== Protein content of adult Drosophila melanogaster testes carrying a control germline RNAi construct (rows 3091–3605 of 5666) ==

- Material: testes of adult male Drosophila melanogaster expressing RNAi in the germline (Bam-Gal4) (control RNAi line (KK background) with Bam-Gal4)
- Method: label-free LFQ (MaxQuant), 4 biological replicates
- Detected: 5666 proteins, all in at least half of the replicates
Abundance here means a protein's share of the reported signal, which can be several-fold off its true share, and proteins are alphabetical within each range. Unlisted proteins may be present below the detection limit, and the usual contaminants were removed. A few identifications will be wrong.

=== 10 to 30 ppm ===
- 28557659, CG5565 protein
- A0A0B4JDG2, Oxysterol-binding protein
- Ack, Activated Cdc42 kinase Ack
- Acp29AB, Accessory gland protein Acp29AB
- Alp11, alkaline phosphatase
- Alp4, Alkaline phosphatase 4
- alpha-Est5, carboxylesterase
- aly, Always early, isoform A
- anon-AE003501.1, Uncharacterized protein, isoform B
- anon-WO0140519.185, GH02649p
- anon-WO0140519.217, Uncharacterized protein, isoform C
- anon-WO0172774.58, LD47970p
- apt, Regulatory protein zeste
- Arlr, Endoribonuclease Arlr
- Arp2, Actin-related protein 2
- Arpc4, Actin-related protein 2/3 complex subunit 4
- ATP7, P-type Cu(+) transporter
- BcDNA.LD23634, BcDNA.LD23634
- BcDNA:AT13539, AT13539p
- BcDNA:AT24116, AT24116p
- BcDNA:LD06317, GEO05053p1
- BcDNA:RE30174, CG16985 protein
- Best3, Bestrophin homolog
- betaNACtes3, Transcription factor BTF3
- BG642163, BG642163, isoform A
- Bub3, Mitotic checkpoint protein BUB3
- Bug22, Cilia- and flagella-associated protein 20
- Bx42, Puff-specific protein Bx42
- by, Blistery, isoform A
- ca, Claret, isoform A
- Ccp84Ae, Ccp84Ae
- Ccp84Ag, Ccp84Ag
- Cdc23, Cyclosome subunit 8
- Cdc42, Cdc42 homolog
- Cdc5, Cell division cycle 5, isoform A
- Ced-12, Ced-12
- Cep135, Centrosomal protein 135kDa, isoform C
- Cep162, Centrosomal protein of 162 kDa
- CG10022, FI14603p
- CG10055, Protein SHQ1 homolog
- CG10057, LD36051p
- CG10220, RH47216p
- CG11016, Uncharacterized protein, isoform B
- CG1307, Probable peptidyl-tRNA hydrolase 2
- CG13886, LD06737p1
- CG15099, Protein DOP1 homolog
- CG15703, Uncharacterized protein, isoform B
- CG17931, Putative SERF-like protein
- CG30474, FI04612p
- CG31722-B, MIP04751p
- CG32787, Oligopeptide transporter 1
- CG33047, GH09976p
- CG34222-RA, GEO11041p1
- CG3792, Mannose-P-dolichol utilization defect 1 protein homolog
- CG43069-RA, GEO02512p1
- CG4456, Rhodanese domain-containing protein CG4456
- CG5021, Uncharacterized Golgi apparatus membrane protein-like protein CG5021
- CG5902, Uncharacterized protein CG5902
- CG6073, Protein HGH1 homolog
- CG6693, J domain-containing protein CG6693
- CG7137, Ribosomal RNA-processing protein 8
- CG8833, G patch domain-containing protein 1 homolog
- CG9132, NECAP-like protein CG9132
- CG9416-PA, FXNA-like protease
- CG9776, Zinc finger matrin-type protein CG9776
- CG9966, Uncharacterized protein, isoform B
- chb, CLIP-associating protein
- Cip4, Cdc42-interacting protein 4, isoform J
- Cog7, Conserved oligomeric Golgi complex subunit 7
- Cog8, Conserved oligomeric Golgi complex subunit 8
- cpo, Protein couch potato
- csul, Protein arginine N-methyltransferase 5
- CT33252, AT18603p
- CT34370, LD29159p
- Cyp12a5, Probable cytochrome P450 12a5, mitochondrial
- Cyp4e2, Cytochrome P450 4e2
- Cyp9f2, Probable cytochrome P450 9f2
- Daao1, RE49860p
- Dcps, m7GpppX diphosphatase
- dec2, FI12505p
- Der-2, Derlin
- Dmel\CG10151, Uncharacterized protein, isoform A
- Dmel\CG10208, RE64534p
- Dmel\CG10862, E2 ubiquitin-conjugating enzyme
- Dmel\CG10916, LD46221p
- Dmel\CG11710, Uncharacterized protein, isoform B
- Dmel\CG12567, LD01937p
- Dmel\CG12661, MIP32340p1
- Dmel\CG13126, RE01590p
- Dmel\CG13186, AT11581p
- Dmel\CG13202, Dynein attachment factor N-terminal domain-containing protein
- Dmel\CG13321, RE03883p
- Dmel\CG13476, GEO12094p1
- Dmel\CG13747, Uncharacterized protein
- Dmel\CG13843, AT09144p
- Dmel\CG14154, Uncharacterized protein, isoform B
- Dmel\CG14488, IP20259p
- Dmel\CG14589, Uncharacterized protein, isoform A
- Dmel\CG14676, IP07793p
- Dmel\CG14903, peptidyl-tRNA hydrolase
- Dmel\CG15035, Protein phosphatase
- Dmel\CG15125, IP09396p
- Dmel\CG15144, Cilia- and flagella-associated protein 91
- Dmel\CG15211, RE01453p
- Dmel\CG15425, IP08114p
- Dmel\CG15577, Uncharacterized protein
- Dmel\CG15580, FI16513p1
- Dmel\CG15602, IP09819p
- Dmel\CG15653, FI16623p1
- Dmel\CG1582, Putative ATP-dependent RNA helicase DHX57
- Dmel\CG16741, AT29956p
- Dmel\CG16787, FI07217p
- Dmel\CG17597, propanoyl-CoA C-acyltransferase
- Dmel\CG18518, IP10839p
- Dmel\CG18528, RE57978p
- Dmel\CG18547, IP11040p
- Dmel\CG18605, RING-type E3 ubiquitin transferase
- Dmel\CG2841, EG:BACH48C10.5 protein
- Dmel\CG2871, Uncharacterized protein
- Dmel\CG30177, LP05237p
- Dmel\CG31717, AT30094p
- Dmel\CG32069, Immediate early response 3-interacting protein 1
- Dmel\CG32181, AT19257p
- Dmel\CG32298, IP08610p
- Dmel\CG32846, IP11514p
- Dmel\CG33333, HDC14126
- Dmel\CG33664, Uncharacterized protein
- Dmel\CG34021, GEO02358p1
- Dmel\CG34034, Uncharacterized protein
- Dmel\CG34189, TIL domain-containing protein
- Dmel\CG4213, Uncharacterized protein, isoform A
- Dmel\CG42523, AT17982p
- Dmel\CG42828, BPTI/Kunitz inhibitor domain-containing protein
- Dmel\CG44242, GM12693p
- Dmel\CG4483, Palmitoyltransferase
- Dmel\CG5068, Protein phosphatase methylesterase 1
- Dmel\CG5194, Uncharacterized protein, isoform A
- Dmel\CG5342, GPI ethanolamine phosphate transferase 1
- Dmel\CG5346, FI07970p
- Dmel\CG5381, Uncharacterized protein, isoform A
- Dmel\CG5555, BRCA1-associated protein
- Dmel\CG5567, FI11325p
- Dmel\CG5877, Uncharacterized protein, isoform A
- Dmel\CG6138, Uncharacterized protein
- Dmel\CG6686, LD23187p
- Dmel\CG6709, GEO02549p1
- Dmel\CG6766, Endoplasmic reticulum lectin 1
- Dmel\CG6937, RRM domain-containing protein
- Dmel\CG6983, Adipose-secreted signaling protein
- Dmel\CG7094, non-specific serine/threonine protein kinase
- Dmel\CG7514, Mitochondrial 2-oxoglutarate/malate carrier protein
- Dmel\CG7806, LD42916p
- Dmel\CG8379, LD33793p
- Dmel\CG9308, IP11573p
- Dmel\CG9578, TIP41-like protein
- Dmel\CG9624, FI01135p
- Dph2, 2-(3-amino-3-carboxypropyl)histidine synthase subunit 2
- Drat, CG1600-PA
- Dredd
- Dsor1, Dual specificity mitogen-activated protein kinase kinase dSOR1
- eas, Ethanolamine kinase
- EG:BACR42I17.2, EG:BACR42I17.2 protein
- egg, Histone-lysine N-methyltransferase eggless
- Ehbp1, Eps15 homology domain containing protein-binding protein 1, isoform G
- eIF2Balpha, Translation initiation factor eIF2B subunit alpha
- eIF2D, Eukaryotic translation initiation factor 2D
- Elp2, Elongator complex protein 2
- EMC5, Membrane magnesium transporter
- ena, Protein enabled
- Fas3, Fasciclin-3
- Fcp1, RNA polymerase II subunit A C-terminal domain phosphatase
- Flad2, FAD synthase
- Fntb, Protein farnesyltransferase subunit beta
- Fuca, Putative alpha-L-fucosidase
- fwd, Phosphatidylinositol 4-kinase beta
- galla-2, MIP18 family protein galla-2
- Galt, Probable galactose-1-phosphate uridylyltransferase
- gammaSnap1, Gamma-soluble NSF attachment protein
- Gcst, Aminomethyltransferase
- Girdin, Girdin, isoform E
- Git, ARF GTPase-activating protein Git
- Gmd, GDP-mannose 4,6 dehydratase
- GMF, Glia maturation factor
- gry, Trafficking protein particle complex subunit 11
- GstD7, Glutathione S-transferase D7
- gw, Protein Gawky
- HDAC6, Protein deacetylase HDAC6
- Herc4, HECT and RLD domain containing E3 ubiquitin ligase 4, isoform A
- hpo, Serine/threonine-protein kinase hippo
- Hrd3, HMG-coA reductase degradation 3, isoform A
- IM33, Immune induced molecule 33, isoform A
- imd, Protein immune deficiency
- Immp2, Mitochondrial inner membrane protease subunit 2
- Indy, Protein I'm not dead yet
- Ipk1, Inositol-pentakisphosphate 2-kinase
- Irc, GH11385p
- kat-60L1, Katanin p60 ATPase-containing subunit A1
- kcc, Kazachoc, isoform D
- kraken, Probable serine hydrolase
- krz, Kurtz arrestin
- kuk, Kugelkern, isoform A
- l(2)k14505, Lethal (2) k14505, isoform A
- l(3)76BDm, FI18195p1
- LBR, Lamin-B receptor
- lincRNA.840, Uncharacterized protein, isoform G
- LManI, Alpha-mannosidase
- Mad1, FI09619p
- mad2, Mitotic spindle assembly checkpoint protein MAD2A
- MagR, Iron-sulfur cluster assembly 1 homolog, mitochondrial
- Mal-A5, alpha-glucosidase
- Mec2, Mec2
- MESR4, Misexpression suppressor of ras 4, isoform D
- MESR6, LD22716p
- MetRS-m, Methionine--tRNA ligase, mitochondrial
- mino, Minotaur, isoform B
- MIP08535, SCP domain-containing protein
- Mrp5, Multidrug resistance protein 5, isoform A
- mRpL1, Large ribosomal subunit protein uL1m
- mRpL14, Large ribosomal subunit protein uL14m
- mRpL16, Large ribosomal subunit protein uL16m
- mRpL23, Large ribosomal subunit protein uL23m
- mRpL4, Large ribosomal subunit protein uL4m
- mRpL55, Large ribosomal subunit protein mL55
- mRpL9, Large ribosomal subunit protein bL9m
- mRpS18C, GEO10172p1
- Mrtf, Myocardin-related transcription factor, isoform D
- msi, LD31631p
- Mtl, AT17867p
- Naa35, N-alpha-acetyltransferase 35, NatC auxiliary subunit homolog
- Nak, non-specific serine/threonine protein kinase
- Nct, Nicastrin
- nebu, HL01062p
- Nedd8, Ubiquitin-like protein NEDD8
- NEST:bs25c07, AT09538p
- NiPp1, Nuclear inhibitor of protein phosphatase 1
- nmd, GH08677p
- Ns1, Guanine nucleotide-binding protein-like 3 homolog
- Ntf-2r, NTF2-related export protein
- Nubp2, Cytosolic Fe-S cluster assembly factor Nubp2 homolog
- Nubpl, Iron-sulfur cluster transfer protein Nubpl
- Nulp1, BcDNA.GH11023
- Nup133, Nuclear pore complex protein Nup133
- Nup154, Nuclear pore complex protein Nup154
- O-fut1, GDP-fucose protein O-fucosyltransferase 1
- obe, Obelus
- Obp56f, IP02289p
- Obp56g, Odorant-binding protein 56g, isoform A
- p24, GOLD domain-containing protein
- p24-1, P24-related-1, isoform A
- Pak, Serine/threonine-protein kinase Pak
- par-1, MAP/microtubule affinity-regulating kinase 3
- parvin, GH23568p
- pav, Kinesin-like protein
- Pdp, GM14286p
- Pepck2, Phosphoenolpyruvate carboxykinase [GTP]
- PH4alphaEFB, procollagen-proline 4-dioxygenase
- Pi4KIIalpha, Phosphatidylinositol 4-kinase type 2
- PIG-G, FI19823p1
- PIG-S, Phosphatidylinositol glycan anchor biosynthesis class S
- Pisd, Phosphatidylserine decarboxylase proenzyme, mitochondrial
- PlexA, Plexin A, isoform A
- PMP34, Peroxisomal membrane protein 34, isoform A
- PolD2, DNA polymerase delta subunit 2
- polo, Serine/threonine-protein kinase polo
- Pp1alpha-96A, Serine/threonine-protein phosphatase alpha-1 isoform
- PpD5, Serine/threonine-protein phosphatase
- prc, Pericardin
- ProtA, Protamine A, isoform A
- puml, 1-acylglycerol-3-phosphate O-acyltransferase ABHD5
- Pvr, Receptor protein-tyrosine kinase
- Pym, Partner of Y14 and mago
- qjt, E3 SUMO-protein ligase NSE2
- ras, Inosine-5'-monophosphate dehydrogenase
- rdgBbeta, Cytoplasmic phosphatidylinositol transfer protein 1
- Recs1, IP10175p
- Reep1
- Rexo5, LD29573p
- RfC4, Replication factor C subunit 2
- Rfk, Putative riboflavin kinase
- rho-7, Presenilins-associated rhomboid-like protein, mitochondrial
- robl37BC, IP01982p
- Rrp40, Exosome complex component RRP40
- Rrp45, Exosome complex component RRP45
- Rrp5, rRNA biogenesis protein RRP5
- Rsf1, RE39606p
- Sccpdh2, RH49330p
- schlank, LD18904p
- Sec20, IP18173p
- SelR, Methionine-R-sulfoxide reductase B1
- Sfp65A, RT03039p
- shg, DE-cadherin
- sicily, NADH dehydrogenase (ubiquinone) complex I, assembly factor 6 homolog
- SmE, Probable small nuclear ribonucleoprotein E
- SP29, Uncharacterized protein, isoform B
- spas, Spastin
- spel1, DNA mismatch repair protein spellchecker 1
- Spindly, Spindly
- Spn42Da, IP16419p
- Spn88Ea, Serine protease inhibitor 88Ea
- Sprn, Spermitin, isoform B
- Spt-I, Serine palmitoyltransferase 1
- Srrm234, Serine-arginine repetitive matrix 2/3/4, isoform F
- Surf6, Surfeit locus protein 6 homolog
- Swip-1, EF-hand domain-containing protein D2 homolog
- Taf9L, AT28291p
- Tbc1d15-17, TBC1 domain family member 15
- Tbce, Tubulin-specific chaperone E
- Tep4, TEP1-F
- Tes, Testin
- timeout, Timeout
- Timm29, RE03721p
- Timmdc1, Complex I assembly factor TIMMDC1, mitochondrial
- tnc, Tenectin isoform 1
- Tnpo-SR, Transportin-3
- Tob, Transducer of ERBB2, isoform A
- tomboy20, TOMM20-like protein 1
- Top3beta, DNA topoisomerase 3-beta
- Tsp42Ee, Tetraspanin
- U2A, Probable U2 small nuclear ribonucleoprotein A'
- UbcE2H, Ubiquitin-conjugating enzyme E2 H
- uex, Unextended protein
- Vav, Protein vav
- Vha36-2, FI16532p1
- Vps13B, Vacuolar protein sorting 13B, isoform A
- Vrp1, Verprolin 1, isoform I
- Vti1a, LD27967p
- whd, carnitine O-palmitoyltransferase
- wol, Dolichyl-phosphate beta-glucosyltransferase
- yellow-c, Protein yellow
- Yif1, Protein YIF1
- yki, Transcriptional coactivator yorkie

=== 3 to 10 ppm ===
- Adgf-E, Adenosine deaminase
- Agxt, Alanine--glyoxylate aminotransferase
- Ask1, Apoptotic signal-regulating kinase 1, isoform C
- asp, Protein abnormal spindle
- Atg1, Autophagy-related 1, isoform A
- Atg17, RB1-inducible coiled-coil protein 1
- aux, Cyclin-G-associated kinase
- bbc, diacylglycerol cholinephosphotransferase
- bbg, Big bang, isoform C
- BcDNA:AT19071, AT19071p
- BcDNA:AT19876, Uncharacterized protein
- BG:DS00797.2, glucose-6-phosphate 1-epimerase
- c12.2, von Willebrand factor A domain-containing protein 8
- CalpB, Calpain-B
- CaMKII, Calcium/calmodulin-dependent protein kinase type II alpha chain
- CanB2, Calcineurin subunit B type 2
- CBP5, IP07479p
- CG10599, MIP14788p
- CG11961-PA, FXNA-like protease
- cg12288, RRM domain-containing protein
- CG15569, FI22218p1
- CG15892, Uncharacterized protein, isoform A
- CG32194, Uncharacterized protein
- CG4098-PA, Nudix hydrolase domain-containing protein
- CG6448, Uncharacterized protein, isoform G
- CG8188, Ubiquitin-conjugating enzyme E2 S
- CG9798, Elongation of very long chain fatty acids protein
- Cht2, Probable chitinase 2
- Cog4, Conserved oligomeric Golgi complex subunit 4
- Coq3, Ubiquinone biosynthesis O-methyltransferase, mitochondrial
- Coq7, 5-demethoxyubiquinone hydroxylase, mitochondrial
- Cpr49Ae, Cuticular protein 49Ae
- Ctl1, Choline transporter-like 1
- Cyp12d1-p, Probable cytochrome P450 12d1 proximal, mitochondrial
- Cyp4g1, Cytochrome P450 4g1
- Dbct, Dihydrolipoamide acetyltransferase component of pyruvate dehydrogenase complex
- DCTN4-p62, Dynactin subunit 4
- DCTN6-p27, Dynactin subunit 6
- dia, Protein diaphanous
- Dmel\CG10375, LD07883p
- Dmel\CG10418, U6 snRNA-associated Sm-like protein LSm2
- Dmel\CG10600, Uncharacterized protein, isoform C
- Dmel\CG10680, RH02620p
- Dmel\CG10750, CG10750 protein
- Dmel\CG11373, GEO11550p1
- Dmel\CG11400, GH01142p
- Dmel\CG11523, GEO05133p1
- Dmel\CG11882, FI15955p1
- Dmel\CG12065, GH15213p
- Dmel\CG12923, FI16505p1
- Dmel\CG13872, Uncharacterized protein
- Dmel\CG14684, GEO12082p1
- Dmel\CG14840, AT18408p
- Dmel\CG15056, AT02704p
- Dmel\CG15142, Uncharacterized protein
- Dmel\CG15283, Succinate dehydrogenase assembly factor 4, mitochondrial
- Dmel\CG15362, Adenosine 5'-monophosphoramidase HINT3
- Dmel\CG1635, LD44914p
- Dmel\CG17124, GEO07393p1
- Dmel\CG17575, Uncharacterized protein, isoform A
- Dmel\CG17660, GH17801p
- Dmel\CG18628, GEO07164p1
- Dmel\CG2540, glutathione-specific gamma-glutamylcyclotransferase
- Dmel\CG30398, MITD1 C-terminal phospholipase D-like domain-containing protein
- Dmel\CG31407, AT02670p
- Dmel\CG31528, FI07626p
- Dmel\CG3246, FI04421p
- Dmel\CG34150, Complex III assembly factor LYRM7
- Dmel\CG42816, ABC transporter domain-containing protein
- Dmel\CG42827, CG42827-PC, CG42827-PD
- Dmel\CG43293, Uncharacterized protein, isoform B
- Dmel\CG44385, Uncharacterized protein
- Dmel\CG5399, GH25158p
- Dmel\CG5421, Uncharacterized protein, isoform A
- Dmel\CG5781, IP21958p
- Dmel\CG6299, RH52220p
- Dmel\CG6310, AT03632p
- Dmel\CG6321, LD15494p
- Dmel\CG6923, FI06048p
- Dmel\CG8128, FI03680p
- Dmel\CG8441, LD38910p
- Dmel\CG8768, GH17516p
- drongo, Drongo, isoform I
- EG:171D11.2, LD18126p
- EG:BACN32G11.2, EG:BACN32G11.2 protein
- Esyt2, Extended synaptotagmin-like protein 2, isoform A
- fbl, pantothenate kinase
- flw, Serine/threonine-protein phosphatase beta isoform
- GCS1, Mannosyl-oligosaccharide glucosidase
- Glg1, Golgi complex-localized glycoprotein 1, isoform A
- GNBP-like3, GNBP-like 3
- Gns, SD21168p
- Grip84, Gamma-tubulin complex component 2 homolog
- GstE5, Glutathione S transferase E5
- GstE8, Glutathione S transferase E8, isoform A
- HDAC1, Histone deacetylase HDAC1
- hook, Protein hook
- I-3, E3 ubiquitin-protein ligase PPP1R11
- ifc, Sphingolipid delta(4)-desaturase DES1
- Incenp, Inner centromere protein, isoform A
- jagn, Protein jagunal
- jbug, Jitterbug, isoform M
- Lamtor1, Ragulator complex protein LAMTOR1
- Las, Lipoyl synthase, mitochondrial
- lolal, Longitudinals lacking protein-like
- LSm1, U6 snRNA-associated Sm-like protein LSm1
- mip40, LD06557p
- Mipep, Peptidase M3A/M3B catalytic domain-containing protein
- Mipp2, Multiple inositol polyphosphate phosphatase 1
- mRpL22, Large ribosomal subunit protein uL22m
- mRpL41, Large ribosomal subunit protein mL41
- MsrA, Peptide methionine sulfoxide reductase
- mub, Mushroom-body expressed, isoform L
- nahoda, Nahoda, isoform C
- ND-20, Probable NADH dehydrogenase [ubiquinone] iron-sulfur protein 7, mitochondrial
- nec, GH10112p
- NEST:bs01f03, Uncharacterized protein, isoform C
- NEST:bs01f06, MIP25505p
- NEST:bs27e02, Uncharacterized protein, isoform A
- Non3, Ribosome production factor 2 homolog
- nudE, Nuclear distribution protein nudE homolog
- Nup107, Nuclear pore complex protein Nup107
- p120ctn, P120 catenin
- P5cr-2, Pyrroline-5-carboxylate reductase
- Papss, LD25351p
- path, Proton-coupled amino acid transporter-like protein pathetic
- PCNA2, Proliferating cell nuclear antigen 2
- PEK, Eukaryotic translation initiation factor 2-alpha kinase
- Pgant5, Polypeptide N-acetylgalactosaminyltransferase 5
- PIG-K, Putative GPI-anchor transamidase
- Pits, Protein interacting with Ttk69 and Sin3A, isoform E
- Pka-C2, cAMP-dependent protein kinase catalytic subunit 2
- Polr2A, DNA-directed RNA polymerase II subunit RPB1
- Polr2D, DNA-directed RNA polymerase II subunit Rpb4
- Pripl4, Uncharacterized protein, isoform C
- Prtl99C, Protamine-like protein 99C
- Pur-alpha, LD15002p
- Pxn, Peroxidasin
- Q6AWM7, Phospholipid-transporting ATPase
- QC, Glutaminyl-peptide cyclotransferase
- qin, Qin
- Rala, small monomeric GTPase
- Rap2l, small monomeric GTPase
- rdo, GH07373p
- RfC38, Replication factor C subunit 3
- Rhau, RNA helicase
- Roc1a, RING-box protein 1A
- rod, Rough deal
- RpL24-like, Probable ribosome biogenesis protein RLP24
- Rrp46, FI06805p
- rudhira, Rudhira, isoform C
- rumi, O-glucosyltransferase rumi
- RyR, Ryanodine receptor
- sda
- shtd, Shattered
- Sirup, Succinate dehydrogenase assembly factor 4, mitochondrial
- SkpF, LP10147p
- slf, HL04814p
- SMC6, SD25546p
- SNRPG, Probable small nuclear ribonucleoprotein G
- SP, Accessory gland-specific peptide 70A
- spir, Protein spire
- spn-F, Protein spindle-F
- SPoCk, Calcium-transporting ATPase
- spoon, GM14014p
- Srpk79D, non-specific serine/threonine protein kinase
- Surf1, SURF1-like protein
- syd, JNK-interacting protein 3
- Syx7, LD23667p
- Tango9, LP09696p
- TfIIFbeta, General transcription factor IIF subunit 2
- tHMG1, Testis-enriched HMG-box-containing protein 1
- Tim17b2, AT05822p
- Tmem63, Mechanosensitive cation channel Tmem63
- trc, Serine/threonine-protein kinase tricornered
- Ttc7, Tetratricopeptide repeat domain 7, isoform B
- Ttd14, TRPL translocation defect protein 14
- U2af50, Splicing factor U2AF 50 kDa subunit
- Ubi-p5E5, Ubiquitin-like domain-containing protein
- Ubx, Dynein light chain roadblock
- Ucp4C, Mitochondrial uncoupling protein 4C
- uri, Unconventional prefoldin RPB5 interactor-like protein
- yata, N-terminal kinase-like protein
- ZnT63C, LD22804p